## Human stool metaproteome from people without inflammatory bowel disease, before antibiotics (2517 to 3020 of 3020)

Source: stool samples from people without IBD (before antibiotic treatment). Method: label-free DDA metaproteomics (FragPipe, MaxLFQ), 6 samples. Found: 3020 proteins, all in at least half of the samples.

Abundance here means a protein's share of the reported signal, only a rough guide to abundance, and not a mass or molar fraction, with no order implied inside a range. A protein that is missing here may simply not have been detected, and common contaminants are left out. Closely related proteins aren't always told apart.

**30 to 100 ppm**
gene_or_accession,description
MGYG000009533_01333,hypothetical protein
MGYG000015138_00040,Lysine--tRNA ligase
MGYG000019542_02203,Aldehyde-alcohol dehydrogenase
MGYG000032096_00637,hypothetical protein
MGYG000050185_00255,hypothetical protein
MGYG000051190_00297,hypothetical protein
MGYG000081834_01277,hypothetical protein
MGYG000087241_00995,Aspartate-semialdehyde dehydrogenase 2
MGYG000095023_00229,DNA-directed RNA polymerase subunit beta
MGYG000099574_00474,Urocanate hydratase
MGYG000130280_00577,Membrane lipoprotein TmpC
MGYG000147677_01015,Choline trimethylamine-lyase
MGYG000168296_00676,30S ribosomal protein S8
MGYG000191044_01007,TonB-dependent receptor SusC
MGYG000207786_01380,L-fuculokinase
MGYG000210065_01567,Multiple sugar-binding protein
MGYG000250940_00844,Beta-hexosaminidase
MGYG000287242_01044,Methionine--tRNA ligase
MUC12,Mucin-12
SERPINA5,Plasma serine protease inhibitor

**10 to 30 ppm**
gene_or_accession,protein_name
CD59,CD59 glycoprotein
CDH1,Cadherin-1
CPM,Carboxypeptidase M
CUBN,Cubilin
EPHX1,Epoxide hydrolase 1
GPD2,"Glycerol-3-phosphate dehydrogenase, mitochondrial"
LAP3,Cytosol aminopeptidase
MAN2B1,Lysosomal alpha-mannosidase
MGYG000000058_02072,GMP synthase [glutamine-hydrolyzing]
MGYG000000102_00936,Aldehyde oxidoreductase
MGYG000000156_01157,Pyruvate kinase
MGYG000000267_00300,Deoxyribose-phosphate aldolase
MGYG000000302_00382,PTS system mannose-specific EIIBCA component
MGYG000000920_00536,Chaperone protein DnaK
MGYG000001120_01925,4-hydroxybutyryl-CoA dehydratase/vinylacetyl-CoA-Delta-isomerase
MGYG000001632_00678,hypothetical protein
MGYG000001829_00001,Bifunctional PGK/TIM
MGYG000003553_01311,Reverse rubrerythrin-2
MGYG000003623_00603,"L-lysine 2,3-aminomutase"
MGYG000003628_00999,Elongation factor G
MGYG000004693_00048,hypothetical protein
MGYG000004740_01645,Pyrogallol hydroxytransferase large subunit
MGYG000004839_00627,hypothetical protein
MGYG000004879_01639,O-acetylserine sulfhydrylase
MGYG000005057_01157,Methionine--tRNA ligase
MGYG000005156_02724,hypothetical protein
MGYG000005581_00776,Branched-chain-amino-acid aminotransferase
MGYG000005671_01154,Chemotaxis protein CheA
MGYG000005965_01550,Bifunctional purine biosynthesis protein PurH
MGYG000006360_01026,putative phosphotransferase enzyme IIB component
MGYG000006466_00361,Leu/Ile/Val-binding protein
MGYG000006825_01721,hypothetical protein
MGYG000007062_00698,Ribonuclease
MGYG000007175_00090,Uronate isomerase
MGYG000007187_01006,Elongation factor G
MGYG000007283_01603,Glyceraldehyde-3-phosphate dehydrogenase
MGYG000007395_01443,Chaperone protein DnaK
MGYG000007473_01467,Elongation factor Ts
MGYG000007502_01474,hypothetical protein
MGYG000007521_01128,Butyrate kinase 2
MGYG000007536_01165,Monoacylglycerol lipase
MGYG000007970_00918,Serine/threonine-protein kinase PknD
MGYG000008140_00319,PTS system fructose-specific EIIABC component
MGYG000008257_00334,hypothetical protein
MGYG000008346_01283,Formate acetyltransferase
MGYG000008353_01524,TonB-dependent receptor SusC
MGYG000008425_00770,"Dihydroorotate dehydrogenase B (NAD(+)), electron transfer subunit"
MGYG000008643_01740,Phosphoenolpyruvate carboxykinase
MGYG000008708_00450,Purine nucleoside phosphorylase DeoD-type
MGYG000008755_01340,hypothetical protein
MGYG000008904_00488,putative M18 family aminopeptidase 1
MGYG000009050_00827,hypothetical protein
MGYG000009219_00428,L-cystine-binding protein FliY
MGYG000009686_00186,Thermostable beta-glucosidase B
MGYG000009821_00097,Caffeyl-CoA reductase-Etf complex subunit CarE
MGYG000009821_02194,Elongation factor G
MGYG000009963_01562,Dihydroorotate dehydrogenase
MGYG000009987_00289,Chaperone protein DnaK
MGYG000010092_01423,hypothetical protein
MGYG000010191_00712,Threonine synthase
MGYG000010206_00087,hypothetical protein
MGYG000010214_00118,Alpha-xylosidase
MGYG000010266_00250,Ribosome-binding ATPase YchF
MGYG000010389_00354,N(4)-(Beta-N-acetylglucosaminyl)-L-asparaginase
MGYG000010492_02076,hypothetical protein
MGYG000010516_00276,50S ribosomal protein L17
MGYG000010599_01342,Inorganic pyrophosphatase
MGYG000010771_00707,hypothetical protein
MGYG000010921_01799,Diflavin flavoprotein A 1
MGYG000010975_01373,L-threonine ammonia-lyase
MGYG000011016_01041,Polyribonucleotide nucleotidyltransferase
MGYG000011242_00675,Bifunctional protein GlmU
MGYG000011332_01213,hypothetical protein
MGYG000011352_00347,putative protein
MGYG000011763_01679,Fructose-bisphosphate aldolase
MGYG000011778_00279,UDP-N-acetylmuramoylalanine--D-glutamate ligase
MGYG000011956_00047,Membrane-bound lytic murein transglycosylase F
MGYG000012111_00526,Sucrose phosphorylase
MGYG000012118_01542,60 kDa chaperonin
MGYG000012175_01124,Phosphoribosylaminoimidazole-succinocarboxamide synthase
MGYG000013242_01174,hypothetical protein
MGYG000013388_00729,TonB-dependent receptor SusC
MGYG000013396_00446,Galactokinase
MGYG000013686_01608,hypothetical protein
MGYG000014117_00750,Adenylosuccinate synthetase
MGYG000015111_01697,Polyribonucleotide nucleotidyltransferase
MGYG000015493_01987,Xylulose-5-phosphate phosphoketolase
MGYG000015812_01018,hypothetical protein
MGYG000016436_01703,Ribulokinase
MGYG000016563_02052,Galactose-1-phosphate uridylyltransferase
MGYG000016717_02755,hypothetical protein
MGYG000016812_02115,hypothetical protein
MGYG000016914_00120,hypothetical protein
MGYG000017070_00027,Lysine--tRNA ligase
MGYG000018184_00845,Phenylalanine--tRNA ligase beta subunit
MGYG000018247_01519,Lactose transport system permease protein LacG
MGYG000018628_00224,Putative dipeptidase
MGYG000018862_00580,N5-carboxyaminoimidazole ribonucleotide mutase
MGYG000019078_00048,Corrinoid/iron-sulfur protein small subunit
MGYG000019213_00014,Glyceraldehyde-3-phosphate dehydrogenase
MGYG000019381_00891,Phosphoserine aminotransferase
MGYG000020203_00637,hypothetical protein
MGYG000022598_01109,Galactose-1-phosphate uridylyltransferase
MGYG000023158_01731,Polyribonucleotide nucleotidyltransferase
MGYG000023549_01817,Aldose 1-epimerase
MGYG000023602_01795,Glucose-1-phosphate adenylyltransferase
MGYG000023707_00475,Fructose-bisphosphate aldolase
MGYG000024832_00233,Aspartyl/glutamyl-tRNA(Asn/Gln) amidotransferase subunit B
MGYG000025596_00523,4-hydroxy-tetrahydrodipicolinate synthase
MGYG000025600_00558,Beta-galactosidase
MGYG000025603_01574,Phosphoribosylformylglycinamidine synthase
MGYG000025647_01469,hypothetical protein
MGYG000026012_00958,hypothetical protein
MGYG000026458_02319,Putative aminotransferase/MSMEI_6121
MGYG000026732_01299,DNA gyrase subunit A
MGYG000026981_01115,"Dihydroorotate dehydrogenase B (NAD(+)), electron transfer subunit"
MGYG000027132_00678,Trehalose import ATP-binding protein SugC
MGYG000028720_03835,"1,3-beta-galactosyl-N-acetylhexosamine phosphorylase"
MGYG000029948_00330,Glycine reductase complex component B subunit gamma
MGYG000030187_00094,Starch-binding protein SusD
MGYG000030560_01597,hypothetical protein
MGYG000030883_00765,hypothetical protein
MGYG000031210_03023,Glyceraldehyde-3-phosphate dehydrogenase A
MGYG000031944_00430,"(R)-2-hydroxyglutaryl-CoA dehydratase, subunit beta"
MGYG000032124_02386,Acetylornithine aminotransferase
MGYG000032133_00849,Membrane-bound lytic murein transglycosylase F
MGYG000032456_00011,Trifunctional nucleotide phosphoesterase protein YfkN
MGYG000033274_01286,Purine-binding protein
MGYG000033736_00752,Glutamine--tRNA ligase
MGYG000035058_01395,hypothetical protein
MGYG000035152_00687,Elongation factor G
MGYG000035184_00197,Beta-galactosidase
MGYG000035278_00112,hypothetical protein
MGYG000035510_01462,6-phosphogluconolactonase
MGYG000035912_00459,Enolase
MGYG000036479_01142,Alanine--tRNA ligase
MGYG000036962_00871,Polyribonucleotide nucleotidyltransferase
MGYG000037304_00372,hypothetical protein
MGYG000037551_00203,hypothetical protein
MGYG000038211_01702,hypothetical protein
MGYG000038630_00028,"Pyruvate, phosphate dikinase"
MGYG000039198_01127,Elongation factor Ts
MGYG000039552_00058,hypothetical protein
MGYG000039843_01283,hypothetical protein
MGYG000040136_00610,1-deoxy-D-xylulose-5-phosphate synthase
MGYG000040142_01365,Proline--tRNA ligase
MGYG000041373_01813,Starch-binding protein SusD
MGYG000041853_00531,Aspartate--tRNA ligase
MGYG000043077_01377,Glutathione-binding protein GsiB
MGYG000043242_01673,Chaperone protein dnaK2
MGYG000043749_00420,hypothetical protein
MGYG000043749_00676,hypothetical protein
MGYG000044144_01121,hypothetical protein
MGYG000044594_00387,Elongation factor G
MGYG000045159_00575,30S ribosomal protein S4
MGYG000045532_01844,cytosol aminopeptidase
MGYG000045740_01539,Acetate kinase
MGYG000046668_00616,"Pyruvate, phosphate dikinase"
MGYG000047668_02406,30S ribosomal protein S3
MGYG000047731_00825,"Pyruvate, phosphate dikinase"
MGYG000047850_01107,Acetyl-CoA acetyltransferase
MGYG000047893_01794,Proline--tRNA ligase
MGYG000047914_00923,tRNA modification GTPase MnmE
MGYG000048049_00654,D-phenylhydantoinase
MGYG000051250_01714,Aspartate--tRNA(Asp) ligase
MGYG000051572_00974,Glucose-6-phosphate isomerase
MGYG000051634_00917,Putative aminotransferase/MSMEI_6121
MGYG000051905_00416,putative FAD-linked oxidoreductase
MGYG000053973_00528,Fructose-bisphosphate aldolase
MGYG000054784_02009,Arginine-binding extracellular protein ArtP
MGYG000055261_01783,5-methyltetrahydrofolate:corrinoid/iron-sulfur protein co-methyltransferase
MGYG000055262_01612,3-hydroxybutyryl-CoA dehydrogenase
MGYG000055532_00135,Ethanolamine utilization protein EutM
MGYG000055620_01875,Aldehyde oxidoreductase
MGYG000055623_00506,Dipeptide-binding protein DppE
MGYG000056317_00917,hypothetical protein
MGYG000056624_01694,putative oxidoreductase/MSMEI_1564
MGYG000057045_02225,"1,4-alpha-glucan branching enzyme GlgB"
MGYG000057316_00016,Lactose-binding protein
MGYG000057970_01538,Threonine--tRNA ligase 1
MGYG000058099_00754,Xylose isomerase
MGYG000058476_00942,Caffeyl-CoA reductase-Etf complex subunit CarD
MGYG000059401_00629,hypothetical protein
MGYG000060502_01788,3-oxoacyl-[acyl-carrier-protein] reductase FabG
MGYG000060780_00850,hypothetical protein
MGYG000060910_00223,Autoinducer 2-binding protein LsrB
MGYG000061256_01339,Leu/Ile/Val-binding protein
MGYG000061567_00176,hypothetical protein
MGYG000061846_00737,Glucose-1-phosphate adenylyltransferase
MGYG000062332_02779,Argininosuccinate lyase
MGYG000062997_00254,N-acetyl-gamma-glutamyl-phosphate reductase
MGYG000064921_01011,DNA gyrase subunit A
MGYG000065177_01805,Flagellar hook protein FlgE
MGYG000065481_01296,hypothetical protein
MGYG000065899_01535,hypothetical protein
MGYG000068297_00943,"2,3-bisphosphoglycerate-independent phosphoglycerate mutase"
MGYG000068667_02083,Nicotinate-nucleotide--dimethylbenzimidazole phosphoribosyltransferase
MGYG000069388_00221,hypothetical protein
MGYG000070316_00003,Urocanate reductase
MGYG000070467_01276,Valine--tRNA ligase
MGYG000070595_00910,Glyceraldehyde-3-phosphate dehydrogenase
MGYG000073208_00319,putative M18 family aminopeptidase 1
MGYG000073549_01013,PTS system glucose-specific EIIA component
MGYG000075895_01401,60 kDa chaperonin
MGYG000079181_00836,hypothetical protein
MGYG000079878_01068,Ribulokinase
MGYG000079988_00537,Peptide chain release factor 3
MGYG000081034_00788,Elongation factor G
MGYG000081423_00955,NADP-specific glutamate dehydrogenase
MGYG000082418_00227,hypothetical protein
MGYG000082476_02247,Acetolactate synthase isozyme 3 small subunit
MGYG000084337_02235,Multiple sugar-binding protein
MGYG000085242_01972,Formate--tetrahydrofolate ligase
MGYG000086173_01560,Elongation factor Tu
MGYG000086291_00610,Phosphoribosylaminoimidazole-succinocarboxamide synthase
MGYG000086913_00187,Alpha-galactosidase
MGYG000087254_01772,hypothetical protein
MGYG000087620_01557,Phosphoserine aminotransferase
MGYG000088279_00091,Oligopeptide-binding protein OppA
MGYG000089473_02499,hypothetical protein
MGYG000092719_01411,Aryl-phospho-beta-D-glucosidase BglH
MGYG000094346_00017,HPr kinase/phosphorylase
MGYG000095599_00805,Dihydroxy-acid dehydratase
MGYG000095606_00389,Elongation factor G
MGYG000096536_01379,putative M18 family aminopeptidase 1
MGYG000096649_00620,Glucosamine-6-phosphate deaminase 1
MGYG000097493_00102,hypothetical protein
MGYG000098513_01079,Elongation factor Tu
MGYG000098963_00618,hypothetical protein
MGYG000099429_00784,Elongation factor G
MGYG000101469_00258,Phenylalanine--tRNA ligase beta subunit
MGYG000102380_00611,Acetyl-CoA acetyltransferase
MGYG000102749_02098,hypothetical protein
MGYG000103009_02663,Glyceraldehyde-3-phosphate dehydrogenase
MGYG000104259_00191,10 kDa chaperonin
MGYG000104319_01982,Fatty acid-binding protein
MGYG000106925_02004,Beta-galactosidase
MGYG000108352_01674,Formate acetyltransferase
MGYG000110202_00766,Beta-galactosidase
MGYG000112599_00168,Formate acetyltransferase
MGYG000115710_00722,hypothetical protein
MGYG000118276_02360,Xylulose-5-phosphate phosphoketolase
MGYG000118302_01401,hypothetical protein
MGYG000118967_02926,Elongation factor G
MGYG000119054_00693,Maltose/maltodextrin-binding protein
MGYG000119655_01159,Reverse rubrerythrin-1
MGYG000119772_00116,D-arabitol-phosphate dehydrogenase
MGYG000120092_01559,3-methyl-2-oxobutanoate hydroxymethyltransferase
MGYG000121625_00550,Elongation factor G
MGYG000122002_00324,Polyribonucleotide nucleotidyltransferase
MGYG000122090_01445,D-galactose-binding periplasmic protein
MGYG000123327_01749,Formate--tetrahydrofolate ligase
MGYG000125526_01356,hypothetical protein
MGYG000127574_01405,"2,3-diketo-L-gulonate-binding periplasmic protein YiaO"
MGYG000128497_00585,Beta-galactosidase LacZ
MGYG000128965_01503,Chaperone protein DnaK
MGYG000129430_00088,hypothetical protein
MGYG000133850_01971,Transketolase 2
MGYG000134495_01304,Ketol-acid reductoisomerase (NAD(+))
MGYG000135224_00172,Short-chain-enoyl-CoA hydratase
MGYG000136012_01953,L-asparaginase 2
MGYG000136232_01146,Dihydroxy-acid dehydratase
MGYG000137756_00707,hypothetical protein
MGYG000137978_00396,hypothetical protein
MGYG000138252_02689,Vitamin B12 transporter BtuB
MGYG000139304_01420,Xylulose kinase
MGYG000139786_00661,Ethanolamine ammonia-lyase heavy chain
MGYG000140792_00979,Protein translocase subunit SecDF
MGYG000141508_00757,Pyrroline-5-carboxylate reductase
MGYG000142385_00482,hypothetical protein
MGYG000142988_00607,Phosphoribosylaminoimidazole-succinocarboxamide synthase
MGYG000143368_01673,Formate acetyltransferase 1
MGYG000143697_01403,Triosephosphate isomerase
MGYG000144381_00090,D-alanine aminotransferase
MGYG000146157_01511,transaldolase
MGYG000146857_00587,hypothetical protein
MGYG000147587_02115,Leucine--tRNA ligase
MGYG000148169_00957,Membrane lipoprotein TmpC
MGYG000149272_01748,Acetolactate synthase isozyme 3 small subunit
MGYG000150735_00460,hypothetical protein
MGYG000150852_00656,Galactose-6-phosphate isomerase subunit LacB
MGYG000152025_00986,Purine nucleoside phosphorylase 1
MGYG000153182_00646,hypothetical protein
MGYG000153197_02749,1-pyrroline-5-carboxylate dehydrogenase 2
MGYG000155967_03776,hypothetical protein
MGYG000156857_03225,hypothetical protein
MGYG000158129_00856,NAD-specific glutamate dehydrogenase
MGYG000158394_01053,hypothetical protein
MGYG000159203_00782,Phosphoserine aminotransferase
MGYG000160154_00382,Putative aminotransferase/MSMEI_6121
MGYG000161120_01594,Galactose-1-phosphate uridylyltransferase
MGYG000163431_00827,hypothetical protein
MGYG000164088_01697,Histidine--tRNA ligase
MGYG000164292_01154,Bifunctional purine biosynthesis protein PurH
MGYG000164494_00637,hypothetical protein
MGYG000165018_00386,hypothetical protein
MGYG000165065_00781,hypothetical protein
MGYG000165873_00803,"(R)-2-hydroxyglutaryl-CoA dehydratase, subunit alpha"
MGYG000166572_01036,"1,4-alpha-glucan branching enzyme GlgB"
MGYG000166961_00621,Oligopeptide-binding protein AppA
MGYG000168280_00712,Phosphoglycerate kinase
MGYG000169935_00417,L-arabinose isomerase
MGYG000170007_00377,Maltodextrin phosphorylase
MGYG000171677_00629,Alpha-galactosidase AgaA
MGYG000171695_01492,hypothetical protein
MGYG000171782_01697,Elongation factor G
MGYG000172724_03130,Butyrate--acetoacetate CoA-transferase subunit B
MGYG000173734_00542,Ethanolamine utilization protein EutL
MGYG000173877_02169,Beta-galactosidase LacZ
MGYG000175697_01145,Glyceraldehyde-3-phosphate dehydrogenase
MGYG000175888_00329,N-acetyl-gamma-glutamyl-phosphate reductase
MGYG000177651_00042,Cyclodextrin-binding protein
MGYG000177670_01260,hypothetical protein
MGYG000178905_00723,hypothetical protein
MGYG000181017_01449,Polyribonucleotide nucleotidyltransferase
MGYG000182171_01184,TonB-dependent receptor SusC
MGYG000183263_01918,hypothetical protein
MGYG000183599_00322,hypothetical protein
MGYG000185503_00249,Aryl-phospho-beta-D-glucosidase BglH
MGYG000186135_01654,60 kDa chaperonin
MGYG000186301_01008,Putative N-acetylmannosamine-6-phosphate 2-epimerase
MGYG000189468_02202,hypothetical protein
MGYG000189579_01245,Enolase
MGYG000189644_00766,DNA-directed RNA polymerase subunit beta
MGYG000190717_01276,Fructosamine deglycase FrlB
MGYG000191353_00689,Ribulokinase
MGYG000191479_00243,hypothetical protein
MGYG000191741_02508,hypothetical protein
MGYG000195265_00074,5-methyltetrahydropteroyltriglutamate--homocysteine methyltransferase
MGYG000196740_00283,Carboxynorspermidine synthase
MGYG000197645_00391,Serine hydroxymethyltransferase
MGYG000198067_00340,Cellobiose phosphorylase
MGYG000198193_00061,Inosine-5'-monophosphate dehydrogenase
MGYG000198697_00562,Elongation factor G
MGYG000201157_00372,Phosphoenolpyruvate carboxykinase (ATP)
MGYG000201586_02120,hypothetical protein
MGYG000203424_01069,Rhamnulokinase
MGYG000203441_02019,hypothetical protein
MGYG000204851_00727,hypothetical protein
MGYG000206647_02234,hypothetical protein
MGYG000206875_00894,Reverse rubrerythrin-1
MGYG000207056_00426,hypothetical protein
MGYG000207583_01468,hypothetical protein
MGYG000209162_02203,Glutaconyl-CoA decarboxylase subunit beta
MGYG000210009_01380,Isocitrate dehydrogenase
MGYG000211289_01240,hypothetical protein
MGYG000212713_01265,NAD-specific glutamate dehydrogenase
MGYG000212884_01356,O-acetylserine sulfhydrylase
MGYG000213172_00990,Oligopeptide-binding protein OppA
MGYG000213937_02691,Leucine--tRNA ligase
MGYG000214005_01643,hypothetical protein
MGYG000214412_00839,Acetate kinase
MGYG000214864_02595,"Oligo-1,6-glucosidase"
MGYG000216202_00725,Aspartate--tRNA(Asp/Asn) ligase
MGYG000216520_01606,"Lysine 5,6-aminomutase beta subunit"
MGYG000216752_00233,hypothetical protein
MGYG000218137_00161,LL-diaminopimelate aminotransferase
MGYG000218730_01479,4-hydroxybutyryl-CoA dehydratase/vinylacetyl-CoA-Delta-isomerase
MGYG000220082_01804,Bifunctional purine biosynthesis protein PurH
MGYG000220789_01532,hypothetical protein
MGYG000221088_00455,hypothetical protein
MGYG000221754_01678,Acetate kinase
MGYG000221882_00593,hypothetical protein
MGYG000222077_00369,Glutamyl-Q tRNA(Asp) synthetase
MGYG000223290_01387,L-methionine gamma-lyase
MGYG000225296_01501,Bifunctional protein GlmU
MGYG000225557_01190,4-hydroxy-2-oxovalerate aldolase
MGYG000227514_03168,putative M18 family aminopeptidase 1
MGYG000227852_01516,hypothetical protein
MGYG000227920_00110,hypothetical protein
MGYG000229755_01502,N-acetyl-D-glucosamine kinase
MGYG000230926_02545,hypothetical protein
MGYG000232005_01833,L-lactate dehydrogenase
MGYG000233172_01440,"Pyruvate, phosphate dikinase"
MGYG000233405_00530,hypothetical protein
MGYG000233686_01222,Dihydroorotate dehydrogenase
MGYG000234651_00108,hypothetical protein
MGYG000234963_00289,Inosine-5'-monophosphate dehydrogenase
MGYG000236224_01430,DNA gyrase subunit A
MGYG000237567_01629,Adenylosuccinate synthetase
MGYG000237742_00516,NADH oxidase
MGYG000237803_00925,Inositol-3-phosphate synthase
MGYG000239518_00588,Cysteine desulfurase IscS
MGYG000240752_02149,Pyruvate synthase
MGYG000242179_01642,4-hydroxy-tetrahydrodipicolinate synthase
MGYG000244955_01454,Phosphoribosylformylglycinamidine synthase
MGYG000246523_00446,30S ribosomal protein S1
MGYG000247594_01197,"Pyruvate, phosphate dikinase"
MGYG000249568_00213,Putative aminotransferase/MSMEI_6121
MGYG000249648_01826,DNA-directed RNA polymerase subunit beta'
MGYG000250678_01829,Neopullulanase 2
MGYG000250722_01059,Aspartate--tRNA ligase
MGYG000251262_01105,GTP-binding protein TypA/BipA
MGYG000251706_02023,Iron-sulfur cluster carrier protein
MGYG000252998_01676,Delta-aminolevulinic acid dehydratase
MGYG000253271_00182,hypothetical protein
MGYG000253562_01524,Beta-galactosidase III
MGYG000254536_01318,Acetate kinase
MGYG000254569_02394,Malate dehydrogenase
MGYG000256028_01177,Cyclomaltodextrinase
MGYG000257596_01197,hypothetical protein
MGYG000257790_01149,NADP-specific glutamate dehydrogenase
MGYG000258480_00653,Na(+)-translocating NADH-quinone reductase subunit F
MGYG000258804_00716,hypothetical protein
MGYG000258854_01342,V-type sodium ATPase subunit B
MGYG000258911_01217,Phenylalanine--tRNA ligase beta subunit
MGYG000259040_01710,Pyruvate kinase
MGYG000259830_00489,hypothetical protein
MGYG000261604_01676,hypothetical protein
MGYG000262262_01654,Inosose dehydratase
MGYG000262759_01738,DNA-directed RNA polymerase subunit beta'
MGYG000263303_00387,hypothetical protein
MGYG000263366_00786,Acetate kinase
MGYG000265386_01122,Elongation factor Tu
MGYG000266134_01030,hypothetical protein
MGYG000268253_00580,Phosphoenolpyruvate carboxykinase (ATP)
MGYG000268640_02719,Na(+)-translocating NADH-quinone reductase subunit F
MGYG000268979_01626,L-rhamnose isomerase
MGYG000271346_01370,Acetyl-CoA acetyltransferase
MGYG000272188_01489,Bifunctional purine biosynthesis protein PurH
MGYG000272244_00624,Reverse rubrerythrin-2
MGYG000275999_00914,Ethanolamine ammonia-lyase heavy chain
MGYG000277172_01349,Ketol-acid reductoisomerase
MGYG000277646_00911,60 kDa chaperonin
MGYG000277808_02541,"Dihydroorotate dehydrogenase B (NAD(+)), catalytic subunit"
MGYG000278070_00316,Nicotinate-nucleotide pyrophosphorylase [carboxylating]
MGYG000280223_01829,Na(+)-translocating NADH-quinone reductase subunit F
MGYG000282959_00871,Erythronate-4-phosphate dehydrogenase
MGYG000283089_00921,hypothetical protein
MGYG000284339_00966,Oligopeptide-binding protein OppA
MGYG000284457_02592,Acetate CoA-transferase YdiF
MGYG000284687_00918,Acetate kinase
MGYG000287309_01757,Methionine--tRNA ligase
MGYG000287410_00095,Succinate-semialdehyde dehydrogenase (acetylating)
MGYG000287444_00050,Glutaconyl-CoA decarboxylase subunit alpha
MGYG000288380_02142,Transketolase
MGYG000289352_00401,Neutral endopeptidase
MUC4,Mucin-4
MYO7B,Unconventional myosin-VIIb
PADI2,Protein-arginine deiminase type-2
PDCD6IP,Programmed cell death 6-interacting protein
PLB1,"Phospholipase B1, membrane-associated"
PSMA4,Proteasome subunit alpha type-4
SERPINA4,Kallistatin
SERPINB6,Serpin B6
SLC25A11,Mitochondrial 2-oxoglutarate/malate carrier protein
SLC44A4,Choline transporter-like protein 4
TREH,Trehalase
TUBB8,Tubulin beta-8 chain

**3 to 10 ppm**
gene_or_accession,name
MGYG000000623_00269,Chaperone protein DnaK
MGYG000002971_01432,Pyruvate kinase
MGYG000004983_01254,hypothetical protein
MGYG000005004_00912,Carbon monoxide dehydrogenase/acetyl-CoA synthase subunit alpha
MGYG000007831_01633,Anaerobic nitric oxide reductase flavorubredoxin
MGYG000008385_01867,Alanine--tRNA ligase
MGYG000009016_01028,Monoacylglycerol lipase
MGYG000011412_00833,hypothetical protein
MGYG000011762_00554,Solute-binding protein
MGYG000016957_01142,Glucose-6-phosphate isomerase
MGYG000028272_00973,L-fucose isomerase
MGYG000036461_00712,LL-diaminopimelate aminotransferase
MGYG000037267_01453,Xaa-Pro dipeptidyl-peptidase
MGYG000038940_01748,Diaminopimelate epimerase
MGYG000054973_01127,Monofunctional biosynthetic peptidoglycan transglycosylase
MGYG000061691_01232,hypothetical protein
MGYG000064298_00466,Oligopeptide-binding protein SarA
MGYG000065712_00753,Enolase
MGYG000069162_01308,Heme-binding protein A
MGYG000077847_02320,hypothetical protein
MGYG000078517_00612,Elongation factor G
MGYG000086052_00876,"Alpha-1,4-glucan:maltose-1-phosphate maltosyltransferase"
MGYG000092107_02305,"Dihydroorotate dehydrogenase B (NAD(+)), electron transfer subunit"
MGYG000119910_01168,hypothetical protein
MGYG000133551_00460,hypothetical protein
MGYG000153489_00202,Phosphoribosylamine--glycine ligase
MGYG000154050_00908,UDP-N-acetylmuramoylalanine--D-glutamate ligase
MGYG000155906_01229,hypothetical protein
MGYG000164531_01897,hypothetical protein
MGYG000180951_01493,Glucose-6-phosphate isomerase
MGYG000244583_01856,Elongation factor Ts
MGYG000248675_00845,hypothetical protein
MGYG000255432_00755,hypothetical protein
MGYG000266930_01306,4-hydroxy-tetrahydrodipicolinate reductase
PLBD2,Putative phospholipase B-like 2